Proteins in human sputum from people with cystic fibrosis and healthy volunteers (rows 1–176 of 528)

Expectorated sputum was collected from people with cystic fibrosis and from healthy volunteers, and the profiles are pooled here. The cystic fibrosis samples were taken before and after starting elexacaftor/tezacaftor/ivacaftor, a triple modulator therapy that partly restores function of the defective CFTR chloride channel, or repeatedly from patients not eligible for it. Sputum was liquefied with dithiothreitol and the cell-free supernatant analysed, so the list reflects airway secretions rather than intact cells.

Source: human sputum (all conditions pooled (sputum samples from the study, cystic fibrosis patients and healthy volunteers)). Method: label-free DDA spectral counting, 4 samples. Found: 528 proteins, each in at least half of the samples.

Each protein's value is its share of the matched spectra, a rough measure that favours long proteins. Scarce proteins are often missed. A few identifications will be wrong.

ALB, Albumin [P02768] | 33000 ppm
MUC5B, Mucin-5B [Q9HC84] | 27000 ppm
LTF, Lactotransferrin [P02788] | 23000 ppm
C3, Complement C3 [P01024] | 21000 ppm
IGHA1, Immunoglobulin heavy constant alpha 1 [P01876] | 19000 ppm
AMY1A, Alpha-amylase 1A [P0DUB6] | 17000 ppm
MUC5AC, Mucin-5AC [P98088] | 16000 ppm
PIGR, Polymeric immunoglobulin receptor [P01833] | 16000 ppm
MPO, Myeloperoxidase [P05164] | 15000 ppm
FCGBP, IgGFc-binding protein [Q9Y6R7] | 14000 ppm
FLNA, Filamin-A [P21333] | 14000 ppm
TF, Serotransferrin [P02787] | 14000 ppm
LYZ, Lysozyme C [P61626] | 13000 ppm
ACTB, Actin, cytoplasmic 1 [P60709] | 12000 ppm
A2M, Alpha-2-macroglobulin [P01023] | 11000 ppm
ACTN1, Alpha-actinin-1 [P12814] | 11000 ppm
DMBT1, Scavenger receptor cysteine-rich domain-containing protein DMBT1 [Q9UGM3] | 9900 ppm
TKT, Transketolase [P29401] | 9900 ppm
BPIFB1, BPI fold-containing family B member 1 [Q8TDL5] | 9800 ppm
P0DOX5, Immunoglobulin gamma-1 heavy chain | 8500 ppm
P0DOX7, Immunoglobulin kappa light chain | 8500 ppm
AZGP1, Zinc-alpha-2-glycoprotein [P25311] | 8400 ppm
C4A, Complement C4-A [P0C0L4] | 8400 ppm
S100A9, Protein S100-A9 [P06702] | 8100 ppm
ENO1, Alpha-enolase [P06733] | 7800 ppm
CP, Ceruloplasmin [P00450] | 7600 ppm
GSN, Gelsolin [P06396] | 7600 ppm
VIM, Vimentin [P08670] | 7500 ppm
MMP9, Matrix metalloproteinase-9 [P14780] | 7500 ppm
LCP1, Plastin-2 [P13796] | 7300 ppm
CAT, Catalase [P04040] | 7200 ppm
GPI, Glucose-6-phosphate isomerase [P06744] | 7100 ppm
TPI1, Triosephosphate isomerase [P60174] | 7000 ppm
LPO, Lactoperoxidase [P22079] | 6700 ppm
S100A8, Protein S100-A8 [P05109] | 6500 ppm
IGHM, Immunoglobulin heavy constant mu [P01871] | 6300 ppm
LTA4H, Leukotriene A-4 hydrolase [P09960] | 6200 ppm
CST4, Cystatin-S [P01036] | 6000 ppm
LCN2, Neutrophil gelatinase-associated lipocalin [P80188] | 6000 ppm
HSPA1A, Heat shock 70 kDa protein 1A [P0DMV8] | 5900 ppm
PYGL, Glycogen phosphorylase, liver form [P06737] | 5400 ppm
LCN1, Lipocalin-1 [P31025] | 5200 ppm
MSN, Moesin [P26038] | 5100 ppm
CAP1, Adenylyl cyclase-associated protein 1 [Q01518] | 5000 ppm
GAPDH, Glyceraldehyde-3-phosphate dehydrogenase [P04406] | 5000 ppm
ACTN4, Alpha-actinin-4 [O43707] | 4900 ppm
LGALS3BP, Galectin-3-binding protein [Q08380] | 4900 ppm
HP, Haptoglobin [P00738] | 4700 ppm
LDHA, L-lactate dehydrogenase A chain [P00338] | 4600 ppm
ALDOA, Fructose-bisphosphate aldolase A [P04075] | 4500 ppm
P0DOX8, Immunoglobulin lambda-1 light chain | 4300 ppm
ANXA3, Annexin A3 [P12429] | 4300 ppm
P0DOX2, Immunoglobulin alpha-2 heavy chain | 4200 ppm
ANXA1, Annexin A1 [P04083] | 4200 ppm
HSPA8, Heat shock cognate 71 kDa protein [P11142] | 4200 ppm
HPX, Hemopexin [P02790] | 4200 ppm
MYH9, Myosin-9 [P35579] | 4200 ppm
HSP90AA1, Heat shock protein HSP 90-alpha [P07900] | 4100 ppm
PFN1, Profilin-1 [P07737] | 4000 ppm
YWHAZ, 14-3-3 protein zeta/delta [P63104] | 3900 ppm
PIP, Prolactin-inducible protein [P12273] | 3800 ppm
AZU1, Azurocidin [P20160] | 3800 ppm
PKM, Pyruvate kinase PKM [P14618] | 3800 ppm
PGK1, Phosphoglycerate kinase 1 [P00558] | 3700 ppm
PGD, 6-phosphogluconate dehydrogenase, decarboxylating [P52209] | 3700 ppm
BPIFB2, BPI fold-containing family B member 2 [Q8N4F0] | 3600 ppm
WDR1, WD repeat-containing protein 1 [O75083] | 3500 ppm
JCHAIN, Immunoglobulin J chain [P01591] | 3500 ppm
CORO1A, Coronin-1A [P31146] | 3400 ppm
KRT1, Keratin, type II cytoskeletal 1 [P04264] | 3300 ppm
ELANE, Neutrophil elastase [P08246] | 3300 ppm
GDI2, Rab GDP dissociation inhibitor beta [P50395] | 3300 ppm
SERPINA1, Alpha-1-antitrypsin [P01009] | 3300 ppm, detected in 3 of 4
LEG1, Protein LEG1 homolog [Q6P5S2] | 3300 ppm
P4HB, Protein disulfide-isomerase [P07237] | 3200 ppm
CFL1, Cofilin-1 [P23528] | 3200 ppm
CTSG, Cathepsin G [P08311] | 3200 ppm
TALDO1, Transaldolase [P37837] | 3100 ppm
ORM1, Alpha-1-acid glycoprotein 1 [P02763] | 3100 ppm
PROM1, Prominin-1 [O43490] | 3000 ppm
H4C1, Histone H4 [P62805] | 2900 ppm
CAMP, Cathelicidin antimicrobial peptide [P49913] | 2900 ppm
CTSD, Cathepsin D [P07339] | 2900 ppm
ARHGDIB, Rho GDP-dissociation inhibitor 2 [P52566] | 2800 ppm
PPIA, Peptidyl-prolyl cis-trans isomerase A [P62937] | 2800 ppm
ACTR3, Actin-related protein 3 [P61158] | 2700 ppm, detected in 3 of 4
CTSC, Dipeptidyl peptidase 1 [P53634] | 2700 ppm
IQGAP1, Ras GTPase-activating-like protein IQGAP1 [P46940] | 2700 ppm
CHI3L1, Chitinase-3-like protein 1 [P36222] | 2700 ppm
PSAP, Prosaposin [P07602] | 2700 ppm
HBB, Hemoglobin subunit beta [P68871] | 2700 ppm, detected in 3 of 4
ITGB2, Integrin beta-2 [P05107] | 2700 ppm, detected in 2 of 4
WFDC2, WAP four-disulfide core domain protein 2 [Q14508] | 2700 ppm
SLPI, Antileukoproteinase [P03973] | 2700 ppm
PRTN3, Myeloblastin [P24158] | 2700 ppm
GSTP1, Glutathione S-transferase P [P09211] | 2600 ppm
LDHB, L-lactate dehydrogenase B chain [P07195] | 2600 ppm
H2BC5, Histone H2B type 1-D [P58876] | 2600 ppm
TCN1, Transcobalamin-1 [P20061] | 2600 ppm
HBA1, Hemoglobin subunit alpha [P69905] | 2500 ppm, detected in 3 of 4
CLU, Clusterin [P10909] | 2500 ppm, detected in 3 of 4
SCGB1A1, Uteroglobin [P11684] | 2500 ppm
APOA1, Apolipoprotein A-I [P02647] | 2400 ppm, detected in 3 of 4
CSTB, Cystatin-B [P04080] | 2400 ppm
QSOX1, Sulfhydryl oxidase 1 [O00391] | 2400 ppm
ZG16B, Pancreatic adenocarcinoma up-regulated factor [Q96DA0] | 2400 ppm
PGAM1, Phosphoglycerate mutase 1 [P18669] | 2400 ppm
ANXA5, Annexin A5 [P08758] | 2300 ppm
CA6, Carbonic anhydrase 6 [P23280] | 2300 ppm
UBA1, Ubiquitin-like modifier-activating enzyme 1 [P22314] | 2300 ppm, detected in 3 of 4
PLBD1, Phospholipase B-like 1 [Q6P4A8] | 2300 ppm
ARPC1B, Actin-related protein 2/3 complex subunit 1B [O15143] | 2200 ppm
MDH1, Malate dehydrogenase, cytoplasmic [P40925] | 2200 ppm
CALR, Calreticulin [P27797] | 2200 ppm
CFB, Complement factor B [P00751] | 2200 ppm
CST1, Cystatin-SN [P01037] | 2200 ppm
IGLC2, Immunoglobulin lambda constant 2 [P0DOY2] | 2200 ppm
CAPG, Macrophage-capping protein [P40121] | 2200 ppm
DEFA3, Neutrophil defensin 3 [P59666] | 2100 ppm
ANXA2, Annexin A2 [P07355] | 2100 ppm
TFF3, Trefoil factor 3 [Q07654] | 2100 ppm
ARPC2, Actin-related protein 2/3 complex subunit 2 [O15144] | 2100 ppm
EZR, Ezrin [P15311] | 2100 ppm
IGHG2, Immunoglobulin heavy constant gamma 2 [P01859] | 2000 ppm
GSTO1, Glutathione S-transferase omega-1 [P78417] | 2000 ppm, detected in 3 of 4
SMR3B, Submaxillary gland androgen-regulated protein 3B [P02814] | 2000 ppm
S100A12, Protein S100-A12 [P80511] | 2000 ppm
G6PD, Glucose-6-phosphate 1-dehydrogenase [P11413] | 2000 ppm
MUC16, Mucin-16 [Q8WXI7] | 2000 ppm
CALM1, Calmodulin-1 [P0DP23] | 2000 ppm
MMP8, Neutrophil collagenase [P22894] | 2000 ppm
ITGAM, Integrin alpha-M [P11215] | 2000 ppm
PRDX5, Peroxiredoxin-5, mitochondrial [P30044] | 1900 ppm
OLFM4, Olfactomedin-4 [Q6UX06] | 1900 ppm
KRT13, Keratin, type I cytoskeletal 13 [P13646] | 1800 ppm
CLIC1, Chloride intracellular channel protein 1 [O00299] | 1800 ppm
EFHD2, EF-hand domain-containing protein D2 [Q96C19] | 1800 ppm
LGALS3, Galectin-3 [P17931] | 1800 ppm
CST2, Cystatin-SA [P09228] | 1800 ppm
EEF2, Elongation factor 2 [P13639] | 1800 ppm, detected in 3 of 4
SERPINB1, Leukocyte elastase inhibitor [P30740] | 1800 ppm
PEBP1, Phosphatidylethanolamine-binding protein 1 [P30086] | 1800 ppm
CTSS, Cathepsin S [P25774] | 1800 ppm
GC, Vitamin D-binding protein [P02774] | 1700 ppm, detected in 3 of 4
SERPINF1, Pigment epithelium-derived factor [P36955] | 1700 ppm
NME2, Nucleoside diphosphate kinase B [P22392] | 1700 ppm
BASP1, Brain acid soluble protein 1 [P80723] | 1700 ppm
CFH, Complement factor H [P08603] | 1700 ppm
GSR, Glutathione reductase, mitochondrial [P00390] | 1700 ppm, detected in 3 of 4
BPIFA1, BPI fold-containing family A member 1 [Q9NP55] | 1700 ppm
COTL1, Coactosin-like protein [Q14019] | 1700 ppm
TUBB4B, Tubulin beta-4B chain [P68371] | 1600 ppm, detected in 3 of 4
RNASE2, Non-secretory ribonuclease [P10153] | 1600 ppm
MGAM, Maltase-glucoamylase [O43451] | 1500 ppm, detected in 2 of 4
A1BG, Alpha-1B-glycoprotein [P04217] | 1500 ppm
SFTPB, Pulmonary surfactant-associated protein B [P07988] | 1500 ppm, detected in 2 of 4
ALDH1A1, Aldehyde dehydrogenase 1A1 [P00352] | 1500 ppm, detected in 2 of 4
RNASE3, Eosinophil cationic protein [P12724] | 1500 ppm
PGLYRP1, Peptidoglycan recognition protein 1 [O75594] | 1500 ppm
TMSB4X, Thymosin beta-4 [P62328] | 1500 ppm
TIMP1, Metalloproteinase inhibitor 1 [P01033] | 1500 ppm
NAMPT, Nicotinamide phosphoribosyltransferase [P43490] | 1500 ppm
UBA52, Ubiquitin-ribosomal protein eL40 fusion protein [P62987] | 1500 ppm
S100A11, Protein S100-A11 [P31949] | 1500 ppm
FGB, Fibrinogen beta chain [P02675] | 1500 ppm
ORM2, Alpha-1-acid glycoprotein 2 [P19652] | 1500 ppm
BPIFA2, BPI fold-containing family A member 2 [Q96DR5] | 1400 ppm
LRG1, Leucine-rich alpha-2-glycoprotein [P02750] | 1400 ppm
B2M, Beta-2-microglobulin [P61769] | 1400 ppm
VASP, Vasodilator-stimulated phosphoprotein [P50552] | 1400 ppm
S100P, Protein S100-P [P25815] | 1400 ppm
GRN, Progranulin [P28799] | 1400 ppm
CLTC, Clathrin heavy chain 1 [Q00610] | 1400 ppm, detected in 2 of 4
PSMA7, Proteasome subunit alpha type-7 [O14818] | 1400 ppm
CES1, Liver carboxylesterase 1 [P23141] | 1400 ppm, detected in 2 of 4
ANXA6, Annexin A6 [P08133] | 1300 ppm, detected in 2 of 4

Values are each protein's share of the total spectral counts, not absolute amounts. The gel-forming airway mucins MUC5B and MUC5AC rank near the top, alongside neutrophil granule and cytosolic proteins such as lactotransferrin, myeloperoxidase, MMP9, lipocalin-2 and S100A8/A9, consistent with the neutrophilic inflammation typical of cystic fibrosis airways. Plasma proteins (albumin, complement C3, transferrin, alpha-2-macroglobulin) and secretory IgA with its receptor PIGR are also prominent. Salivary alpha-amylase, cystatin-S and lipocalin-1 point to some admixture of oral secretions, which is usual for expectorated sputum.